== Gallus gallus Large ribosomal subunit protein eL39 (RPL39) ==

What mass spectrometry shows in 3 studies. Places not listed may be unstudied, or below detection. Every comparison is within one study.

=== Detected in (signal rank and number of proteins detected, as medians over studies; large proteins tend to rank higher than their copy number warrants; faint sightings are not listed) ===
  liver [rank 620 of 5300 (1 study)]
  brain [rank 1200 of 6300 (1 study)]
  DT40 cells [rank 2100 of 6100 (1 study)]